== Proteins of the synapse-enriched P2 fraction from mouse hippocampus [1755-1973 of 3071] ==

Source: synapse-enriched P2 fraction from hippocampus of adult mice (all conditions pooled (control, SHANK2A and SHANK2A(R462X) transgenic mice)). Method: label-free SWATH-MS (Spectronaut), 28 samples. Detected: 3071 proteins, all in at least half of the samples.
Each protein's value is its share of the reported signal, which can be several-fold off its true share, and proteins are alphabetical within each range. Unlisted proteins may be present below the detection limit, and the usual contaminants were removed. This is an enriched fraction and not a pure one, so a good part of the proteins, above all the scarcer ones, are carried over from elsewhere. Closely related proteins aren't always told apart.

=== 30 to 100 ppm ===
gene_name	description	usual_location
2310061I04Rik	RIKEN cDNA 2310061I04 gene	
Abca7	ATP-binding cassette sub-family A member 7	cell membrane and Golgi
Acadsb	Short/branched chain specific acyl-CoA dehydrogenase, mitochondrial	mitochondrion
Acox1	Peroxisomal acyl-coenzyme A oxidase 1	peroxisome
Acsl3	Fatty acid CoA ligase Acsl3	mitochondrion and peroxisome
Actr1a	Alpha-centractin	cytoplasm and cytoskeleton
Adissp	Adipose-secreted signaling protein	secreted
Afdn	Afadin	cell junction and adherens junction
Agl	Glycogen debranching enzyme	
Aifm3	Apoptosis-inducing factor 3	mitochondrion
Akr7a2	Aflatoxin B1 aldehyde reductase member 2	mitochondrion and Golgi
Aldh3b1	Aldehyde dehydrogenase family 3 member B1	cell membrane
Ap3m2	AP-3 complex subunit mu-2	Golgi and cytoplasmic vesicle membrane
Aplp1	Amyloid beta precursor like protein 1	cell membrane and cytoplasm
Apoa1	Apolipoprotein A-I	secreted
Arhgap21	Rho GTPase-activating protein 21	Golgi and cell junction
Arhgap39	Rho GTPase-activating protein 39	nucleus
Arhgef7	Rho guanine nucleotide exchange factor 7	cell junction and focal adhesion
Asap2	Arf-GAP with SH3 domain, ANK repeat and PH domain-containing protein 2	cytoplasm and Golgi
Asph	Aspartyl/asparaginyl beta-hydroxylase	endoplasmic reticulum and sarcoplasmic reticulum membrane
Atcay	Caytaxin	cell projection and axon
Atg7	Ubiquitin-like modifier-activating enzyme ATG7	cytoplasm and preautophagosomal structure
Atl2	Atlastin-2	endoplasmic reticulum
Atp5pf	ATP synthase peripheral stalk subunit F6, mitochondrial	mitochondrion
Atrn	Attractin	cell membrane
Bcap31	B-cell receptor-associated protein 31	endoplasmic reticulum
Bcl2l1	Bcl-2-like protein 1	mitochondrion and nucleus
Begain	Brain-enriched guanylate kinase-associated protein	cytoplasm and membrane
Bmerb1	bMERB domain-containing protein 1	
Brsk2	Serine/threonine-protein kinase BRSK2	cytoplasm and cytoskeleton
C1qc	Complement C1q subcomponent subunit C	secreted and cell surface
Cacnb2	Voltage-dependent L-type calcium channel subunit beta-2	cell membrane and sarcolemma
Cdh11	Cadherin-11	cell membrane
Chid1	Chitinase domain-containing protein 1	secreted and lysosome
Chordc1	Cysteine and histidine-rich domain-containing protein 1	
Clec2l	C-type lectin domain family 2 member L	membrane
Clip2	CAP-Gly domain-containing linker protein 2	cytoplasm and cytoskeleton
Clip3	CAP-Gly domain-containing linker protein 3	cell membrane and cytoplasm
Commd10	COMM domain-containing protein 10	cytoplasm and nucleus
Cops4	COP9 signalosome complex subunit 4	cytoplasm and nucleus
Cops5	COP9 signalosome complex subunit 5	cytoplasm and cytosol
Coq5	2-methoxy-6-polyprenyl-1,4-benzoquinol methylase, mitochondrial	mitochondrion
Cryz	Quinone oxidoreductase	cytoplasm
Cttnbp2	Cortactin-binding protein 2	cytoplasm and cell cortex
Cul5	Cullin-5	nucleus
Daam1	Disheveled-associated activator of morphogenesis 1	cytoplasm and cytoskeleton
Dbi	Acyl-CoA-binding protein	endoplasmic reticulum and Golgi
Dbnl	Drebrin-like protein	cytoplasm and cytoskeleton
Dctn4	Dynactin subunit 4	cytoplasm and cytoskeleton
Ddah2	Putative hydrolase DDAH2	cytoplasm and mitochondrion
Dhrs4	Dehydrogenase/reductase SDR family member 4	peroxisome
Dmd	Dystrophin	cell membrane and sarcolemma
Dnpep	Aspartyl aminopeptidase	cytoplasm
Drg1	Developmentally-regulated GTP-binding protein 1	nucleus and cytoplasm
Dync1i1	Cytoplasmic dynein 1 intermediate chain 1	cytoplasm and chromosome
Edf1	Endothelial differentiation-related factor 1	cytoplasm and nucleus
Eif3a	Eukaryotic translation initiation factor 3 subunit A	cytoplasm and cytoskeleton
Eif3d	Eukaryotic translation initiation factor 3 subunit D	cytoplasm
Eif3k	Eukaryotic translation initiation factor 3 subunit K	nucleus and cytoplasm
Eif4g1	Eukaryotic translation initiation factor 4 gamma 1	cytoplasm and nucleus
Eif4h	Eukaryotic translation initiation factor 4H	cytoplasm and perinuclear region
Eif5	Eukaryotic translation initiation factor 5	cytoplasm
Elavl1	ELAV-like protein 1	cytoplasm and nucleus
Elob	Elongin-B	nucleus
Eloc	Elongin-C	nucleus
Emb	Embigin	cell membrane and synapse
Emd	Emerin	nucleus
Enpp6	Glycerophosphocholine cholinephosphodiesterase ENPP6	cell membrane
Ephx2	Bifunctional epoxide hydrolase 2	cytoplasm and peroxisome
Epm2aip1	EPM2A-interacting protein 1	endoplasmic reticulum
Epn2	Epsin-2	cytoplasm
Eri3	ERI1 exoribonuclease 3	
Extl2	Exostosin-like 2	endoplasmic reticulum
Fah	Fumarylacetoacetase	
Faim2	Protein lifeguard 2	cell membrane and membrane raft
Fam171b	Protein FAM171B	cytoplasmic granule and membrane
Fech	Ferrochelatase, mitochondrial	mitochondrion
Fkbp1b	Peptidyl-prolyl cis-trans isomerase FKBP1B	cytoplasm and sarcoplasmic reticulum
Fkbp4	Peptidyl-prolyl cis-trans isomerase FKBP4	cytoplasm and cytosol
G3bp2	Ras GTPase-activating protein-binding protein 2	cytoplasm and stress granule
Gad1	Glutamate decarboxylase 1	
Gad2	Glutamate decarboxylase 2	cytoplasm and cytosol
Gatd1	Glutamine amidotransferase-like class 1 domain-containing protein 1	secreted and early endosome
Gmpr	GMP reductase 1	
Gnai3	Guanine nucleotide-binding protein G(i) subunit alpha-3	cytoplasm and cell membrane
Gpc4	Glypican-4	cell membrane and secreted
Gprc5b	G-protein coupled receptor family C group 5 member B	cell membrane and cytoplasmic vesicle membrane
Gria4	Glutamate receptor 4	cell membrane and postsynaptic cell membrane
Grm1	Metabotropic glutamate receptor 1	cell membrane and postsynaptic cell membrane
Gstk1	Glutathione S-transferase kappa 1	mitochondrion
Gstz1	Maleylacetoacetate isomerase	cytoplasm
Habp4	Intracellular hyaluronan-binding protein 4	nucleus and cytoplasm
Hars1	Histidine--tRNA ligase, cytoplasmic	cytoplasm
Hccs	Holocytochrome c-type synthase	mitochondrion and membrane
Hdac11	Histone deacetylase 11	nucleus
Hdlbp	Vigilin	cytoplasm and nucleus
Hint3	Adenosine 5'-monophosphoramidase HINT3	cytoplasm and nucleus
Hmgcl	Hydroxymethylglutaryl-CoA lyase, mitochondrial	mitochondrion and peroxisome
Hnrnpc	Heterogeneous nuclear ribonucleoproteins C1/C2	nucleus
Hnrnpl	Heterogeneous nuclear ribonucleoprotein L	nucleus and nucleoplasm
Hnrnpm	Heterogeneous nuclear ribonucleoprotein M	nucleus
Hsbp1	Heat shock factor-binding protein 1	nucleus
Htra2	Serine protease HTRA2, mitochondrial	mitochondrion
Iars1	Isoleucine--tRNA ligase, cytoplasmic	cytoplasm and cytosol
Ica1	Islet cell autoantigen 1	cytoplasm and cytosol
Ildr2	Immunoglobulin-like domain-containing receptor 2	endoplasmic reticulum and cell junction
Inpp4a	Inositol polyphosphate-4-phosphatase type I A	early endosome membrane and recycling endosome membrane
Ipo7	Importin-7	cytoplasm and nucleus
Iscu	Iron-sulfur cluster assembly enzyme ISCU	mitochondrion
Itgav	Integrin alpha-V	cell membrane and cell junction
Itsn1	Intersectin-1	endomembrane system and synapse
Letmd1	LETM1 domain-containing protein 1	mitochondrion and nucleus
Lmtk3	Serine/threonine-protein kinase LMTK3	membrane and cell projection
Lrfn4	Leucine-rich repeat and fibronectin type-III domain-containing protein 4	membrane
Lrrc8d	Volume-regulated anion channel subunit LRRC8D	cell membrane and endoplasmic reticulum
Lyrm4	LYR motif-containing protein 4	mitochondrion and nucleus
Macrod1	ADP-ribose glycohydrolase MACROD1	nucleus
Map1s	Microtubule-associated protein 1S	nucleus and cytoplasm
Map2k4	Dual specificity mitogen-activated protein kinase kinase 4	cytoplasm and nucleus
Map2k6	Dual specificity mitogen-activated protein kinase kinase 6	nucleus and cytoplasm
Mark2	Serine/threonine-protein kinase MARK2	cell membrane and lateral cell membrane
Mccc1	Methylcrotonoyl-CoA carboxylase subunit alpha, mitochondrial	mitochondrion
Mfsd6	Major facilitator superfamily domain-containing protein 6	membrane
Mgrn1	E3 ubiquitin-protein ligase MGRN1	early endosome and cytoplasm
Mical3	[F-actin]-monooxygenase MICAL3	cytoplasm and cell cortex
Miga1	Mitoguardin 1	mitochondrion
Mlec	Malectin	endoplasmic reticulum
Mrpl22	Large ribosomal subunit protein uL22m	mitochondrion
Mrps22	Small ribosomal subunit protein mS22	mitochondrion
Mrps23	Small ribosomal subunit protein mS23	mitochondrion
Mrps9	Small ribosomal subunit protein uS9m	mitochondrion
Myo6	Unconventional myosin-VI	Golgi and nucleus
Nampt	Nicotinamide phosphoribosyltransferase	nucleus and cytoplasm
Nck2	Cytoplasmic protein NCK2	cytoplasm and endoplasmic reticulum
Ngef	Ephexin-1	cytoplasm and membrane
Nlgn1	Neuroligin-1	cell membrane and postsynaptic density
Nme3	Nucleoside diphosphate kinase 3	mitochondrion and cytoplasm
Nos1	Nitric oxide synthase 1	cell membrane and sarcolemma
Nova2/Nova1	RNA-binding protein Nova-2	nucleus
Npm1	Nucleophosmin	nucleus and nucleolus
Nsfl1c	NSFL1 cofactor p47	nucleus and Golgi
Ntrk3	NT-3 growth factor receptor	membrane
Paip1	Polyadenylate-binding protein-interacting protein 1	cytoplasm
Pak2	Serine/threonine-protein kinase PAK 2	cytoplasm and nucleus
Pam	Peptidyl-glycine alpha-amidating monooxygenase	cytoplasmic vesicle and secretory vesicle membrane
Pcyt2	Ethanolamine-phosphate cytidylyltransferase	
Pigk	GPI-anchor transamidase	endoplasmic reticulum
Pnpla8	Calcium-independent phospholipase A2-gamma	endoplasmic reticulum and mitochondrion
Ppfia2	Liprin-alpha-2	cytoplasm and cell surface
Ppp2r5a	Serine/threonine-protein phosphatase 2A 56 kDa regulatory subunit alpha isoform	cytoplasm and nucleus
Prep	Prolyl endopeptidase	cytoplasm
Prkag2	5'-AMP-activated protein kinase subunit gamma-2	
Prkar1b	cAMP-dependent protein kinase type I-beta regulatory subunit	cell membrane
Prrt3	Proline-rich transmembrane protein 3	membrane
Psmb3	Proteasome subunit beta type-3	cytoplasm and nucleus
Psmb4	Proteasome subunit beta type-4	cytoplasm and nucleus
Psmb6	Proteasome subunit beta type-6	cytoplasm and nucleus
Psmc3	26S proteasome regulatory subunit 6A	cytoplasm and nucleus
Psmc4	26S proteasome regulatory subunit 6B	cytoplasm and nucleus
Psmd13	26S proteasome non-ATPase regulatory subunit 13	
Psmd6	26S proteasome non-ATPase regulatory subunit 6	
Psmd8	26S proteasome non-ATPase regulatory subunit 8	
Ptpn9	Tyrosine-protein phosphatase non-receptor type 9	cytoplasm
Rab27a	Ras-related protein Rab-27A	membrane and melanosome
Rab4a	Ras-related protein Rab-4A	membrane and cytoplasm
Rab8b	Ras-related protein Rab-8B	cell membrane and cytoplasmic vesicle
Rab9a	Ras-related protein Rab-9A	cell membrane and endoplasmic reticulum
Rabggta	Geranylgeranyl transferase type-2 subunit alpha	
Rbmx/Rbmxl1	RNA-binding motif protein, X chromosome	nucleus
Rdh11	Retinol dehydrogenase 11	endoplasmic reticulum
Retreg2	Reticulophagy regulator 2	endoplasmic reticulum
Rftn2	Raftlin-2	cell membrane
Rgs12	Regulator of G-protein signaling 12	nucleus and cytoplasm
Rpl31	Large ribosomal subunit protein eL31	cytoplasm
Rras	Ras-related protein R-Ras	cell membrane
Rtn4rl2	Reticulon-4 receptor-like 2	cell membrane and membrane raft
Sco2	Protein SCO2 homolog, mitochondrial	mitochondrion
Septin4	Septin-4	cytoplasm and cell projection
Serpinb6	Serpin B6	cytoplasm
Sez6l2	Seizure 6-like protein 2	cell membrane and endoplasmic reticulum
Sfpq	Splicing factor, proline- and glutamine-rich	nucleus and cytoplasm
Shfl	Shiftless antiviral inhibitor of ribosomal frameshifting protein homolog	cytoplasm and nucleus
Skt	Sickle tail protein	cytoplasm and cytoskeleton
Slc16a1	Monocarboxylate transporter 1	cell membrane and basolateral cell membrane
Slc25a10	Mitochondrial dicarboxylate carrier	mitochondrion
Slc30a1	Proton-coupled zinc antiporter SLC30A1	cell membrane and basolateral cell membrane
Slc39a12	Zinc transporter ZIP12	membrane
Slc5a3	Sodium/myo-inositol cotransporter	apical cell membrane and basolateral cell membrane
Slc7a2	Cationic amino acid transporter 2	cell membrane
Snap29	Synaptosomal-associated protein 29	cytoplasm and Golgi
Spag9	C-Jun-amino-terminal kinase-interacting protein 4	cytoplasm and perinuclear region
Sptbn4	Spectrin beta chain	
Stam	Signal transducing adapter molecule 1	cytoplasm and early endosome membrane
Stim1	Stromal interaction molecule 1	cell membrane and endoplasmic reticulum
Stim2	Stromal interaction molecule 2	endoplasmic reticulum
Stk24/Stk26	Serine/threonine-protein kinase 24	cytoplasm and nucleus
Strn	Striatin	cytoplasm and membrane
Strn4	Striatin-4	cytoplasm and membrane
Sypl1	Synaptophysin-like protein 1	cytoplasmic vesicle membrane and melanosome
Tbcb	Tubulin-folding cofactor B	cytoplasm and cytoskeleton
Tbce	Tubulin-specific chaperone E	cytoplasm and cytoskeleton
Tenm4	Teneurin-4	cell membrane and cell projection
Thnsl1	Threonine synthase-like 1	
Tmx3	Protein disulfide-isomerase TMX3	endoplasmic reticulum
Tollip	Toll-interacting protein	cytoplasm and endosome
Trappc2l	Trafficking protein particle complex subunit 2-like protein	cytoplasm and perinuclear region
Trappc5	Trafficking protein particle complex subunit 5	Golgi and endoplasmic reticulum
Trnt1	CCA tRNA nucleotidyltransferase 1, mitochondrial	mitochondrion and cytoplasm
Txndc5	Thioredoxin domain-containing protein 5	endoplasmic reticulum
Uba5	Ubiquitin-like modifier-activating enzyme 5	cytoplasm and nucleus
Ube2o	(E3-independent) E2 ubiquitin-conjugating enzyme UBE2O	cytoplasm and nucleus
Uqcrh	Cytochrome b-c1 complex subunit 6, mitochondrial	mitochondrion
Uso1	General vesicular transport factor p115	cytoplasm and cytosol
Vbp1	Prefoldin subunit 3	cytoplasm and nucleus
Vcl	Vinculin	cell membrane and cell junction
Vps28	Vacuolar protein sorting-associated protein 28 homolog	cell membrane and late endosome membrane
Wdr47	WD repeat-containing protein 47	cytoplasm and cytoskeleton
Wnk1	Serine/threonine-protein kinase WNK1	cytoplasm and nucleus
Xpnpep1	Xaa-Pro aminopeptidase 1	cytoplasm and cytosol